# Lipids detected in mid small intestine contents of untreated C57BL/6 mice

These are luminal contents from the middle small intestine of control C57BL/6 mice given vehicle in drinking water for 24 hours. The samples are the untreated arm of an experiment on how amoxicillin, a beta-lactam antibiotic, affects gut metabolites. Untargeted positive-mode reversed-phase LC-MS/MS was used to detect lipids.

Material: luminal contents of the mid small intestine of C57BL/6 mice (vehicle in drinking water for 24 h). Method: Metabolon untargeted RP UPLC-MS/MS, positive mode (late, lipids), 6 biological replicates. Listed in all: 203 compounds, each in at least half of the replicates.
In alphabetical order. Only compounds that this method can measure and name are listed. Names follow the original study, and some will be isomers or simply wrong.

1-Deoxysphinganine; 18:0/18:2 glycosyl-GPE (tentative): detected in 5 of 6; Afromosin: detected in 3 of 6; alpha-Tocopherol; alpha-Tocopherol acetate; alpha-Tocotrienol; Arachidonoyl ethanolamide; beta-Cryptoxanthin; beta-Sitosterol; Bilirubin; Biliverdin; Campesterol; CAR 12:0; CAR 12:1; CAR 14:0; CAR 14:1 (tentative); CAR 16:0; CAR 16:1 (tentative); CAR 17:0 (tentative); CAR 18:0.
CAR 18:0;DC (tentative): detected in 5 of 6; CAR 18:1; CAR 18:1;DC (tentative); CAR 18:1;OH: detected in 4 of 6; CAR 18:2 (tentative); CAR 18:3 (tentative); CAR 20:0 (tentative); CAR 20:1 (tentative); CAR 20:2 (tentative): detected in 5 of 6; CAR 20:3 (tentative); CAR 20:4; CAR 24:0 (tentative): detected in 3 of 6; Carotene diol; Cer 17:1;O2/16:0 (tentative); Cer 18:0;O2/16:0; Cer 18:0;O2/18:0 (tentative); Cer 18:0;O3/16:0; Cer 18:1;O2/16:0; Cer 18:1;O2/16:0;OH; Cer 18:1;O2/18:0 (tentative).
Cer 18:1;O2/18:1 (tentative); Cer 20:1;O2/20:0 (tentative): detected in 5 of 6; Cer 32:1;O2 (tentative); Cer 34:2;O2 (tentative); Cer 35:1;O2 (tentative); Cer 42:3;O2 (tentative); Cer t18:0/18:0 (tentative); Cholest-4-en-3-one; Cholesterol; Dehydrophytosphingosine (tentative); delta-Tocopherol; DG 16:0_18:2 (tentative); DG 16:0_20:4 (tentative); DG 18:0/20:4 (tentative); DG 18:0_18:2 (tentative): detected in 3 of 6; DG 18:1_18:2; DG 18:1_20:4 (tentative); DG 18:2_18:2 (tentative); DG 18:2_18:3 (tentative); DG 18:2_20:4 (tentative).
DG 18:2_22:6 (tentative); DG 34:3 (tentative): detected in 4 of 6; DGDG 16:0/18:2 (tentative); DGDG 16:0/18:3: detected in 5 of 6; DGDG 18:2/18:2 (tentative): detected in 5 of 6; DGDG 18:2/18:3 (tentative): detected in 5 of 6; DGDG 18:3/18:3: detected in 5 of 6; FAHFA 18:2/18:0 (tentative): detected in 5 of 6; gamma-Tocopherol or beta-Tocopherol; gamma-Tocotrienol; Glycitein; Heme: detected in 5 of 6; Heptadecanoyl ethanolamide (tentative): detected in 4 of 6; HexCer 18:1;O2/16:0; Lignoceroyl ethanolamide (tentative): detected in 4 of 6; Linolenoyl ethanolamide; Linoleoylcholine (tentative); LPC 14:0; LPC 15:0 (tentative): detected in 5 of 6; LPC 16:0.
LPC 16:1 (tentative); LPC 18:0; LPC 18:1; LPC 18:2: detected in 4 of 6; LPC 18:3 (tentative); LPC 19:0; LPC 20:0; LPC 20:1 (tentative); LPC 22:0; LPC 22:1 (tentative); LPC 24:0; LPC 24:1 (tentative); LPC 26:0 (tentative); LPC O-16:0; LPC O-18:0 (tentative); LPE 16:0; LPE 18:0; LPE O-16:0 (tentative); LPE P-16:0 (tentative); LPE P-18:0 (tentative).
MGDG 18:2/18:2 (tentative): detected in 5 of 6; Oleoylcholine; Palmitoleoyl ethanolamide (tentative): detected in 5 of 6; Palmitoyl ethanolamide; Palmitoylcholine; PC 14:0/16:0; PC 14:0/20:4 (tentative); PC 15:0/18:2 (tentative); PC 15:0/20:4 (tentative); PC 16:0/15:0 (tentative); PC 16:0/16:0; PC 16:0/16:1 (tentative); PC 16:0/18:0; PC 16:0/18:1; PC 16:0/18:2; PC 16:0/20:3 (tentative); PC 16:0/20:4; PC 16:0/20:5 (tentative); PC 16:0/22:6; PC 17:0/18:1 (tentative).
PC 17:0/18:2 (tentative); PC 17:0/20:4 (tentative); PC 18:0/18:1; PC 18:0/18:2 (tentative); PC 18:0/20:3 (tentative); PC 18:0/20:4; PC 18:0/22:4 (tentative): detected in 5 of 6; PC 18:0/22:5 (tentative); PC 18:0/22:6; PC 18:1/18:2 (tentative); PC 18:1/22:6 (tentative); PC 18:2/18:2; PC 18:2/18:3 (tentative); PC 18:2/20:4 (tentative); PC 20:0_20:4 (tentative): detected in 4 of 6; PC O-16:0/16:0 (tentative); PC O-16:0/18:2 (tentative); PC O-18:0/20:4 (tentative); PC P-16:0/20:4 (tentative): detected in 5 of 6; PC P-16:0/22:6 (tentative).
PE 16:0/16:1 (tentative): detected in 4 of 6; PE 16:0/18:1; PE 16:0/18:2; PE 16:0/20:4 (tentative); PE 16:0/22:6 (tentative); PE 16:0_16:0 (tentative); PE 18:0/18:1; PE 18:0/18:2 (tentative); PE 18:0/20:3 (tentative); PE 18:0/20:4; PE 18:0/22:6 (tentative); PE 18:1/18:2 (tentative); PE 18:1/22:6 (tentative); PE 18:2_18:2 (tentative); PE O-18:0 (tentative); PE P-16:0/18:2 (tentative); PE P-16:0/20:4 (tentative); PE P-16:0/22:6 (tentative); PE P-18:0/18:1: detected in 5 of 6; PE P-18:0/20:4 (tentative).
PE P-18:0/22:6 (tentative); PE-Cer 18:1;O2/16:0; PG 16:0_18:1; Pheophorbide A; Pheophytin a; Phytosphingosine; PI 16:0/18:1 (tentative); PI 16:0/18:2; PI 16:0/20:4 (tentative); PI 18:0/18:2; PI 18:0/20:4; PI 18:0_20:3 (tentative); PI 18:0_22:6 (tentative); Protoporphyrin IX; PS 18:0_18:1; PS 18:0_18:2; SM 18:0;O2/16:0 (tentative); SM 18:0;O2/22:0 (tentative); SM 18:1;O2/14:0 or SM 16:1;O2/16:0 (tentative); SM 18:1;O2/16:0;O (tentative).
SM 18:1;O2/18:0; SM 18:1;O2/22:0 (tentative); SM 18:1;O2/22:1 or SM 18:2;O2/22:0 or SM 16:1;O2/24:1 (tentative): detected in 4 of 6; SM 18:1;O2/23:0 (tentative); SM 18:1;O2/24:0; SM 18:1;O2/24:1 or SM 18:2;O2/24:0 (tentative); SM 18:2;O2/16:0 or SM 18:1;O2/16:1 (tentative); SM 33:1;O2 (tentative); SM 34:1;O2; SM 35:1;O2; SM 36:0;O2 (tentative); SM 37:1;O2 (tentative): detected in 5 of 6; SM 38:1;O2 (tentative); SM 39:1;O2 (tentative): detected in 5 of 6; SM 42:3;O2 (tentative); SPB 16:1;O2 (tentative): detected in 4 of 6; SPH 17:1;O2; Sphingadienine; Sphinganine; Sphingosine.
Stearoyl ethanolamide; Stearoylcholine (tentative); Stigmastadienone.

Glycerophospholipids of many classes (PC, PE, PI, PS, and lyso forms of PC and PE), sphingomyelins and ceramides make up much of the list. Diet-derived compounds such as the soy isoflavone glycitein, plant galactolipids, phytosterols and chlorophyll derivatives are also present, along with heme and bile pigments.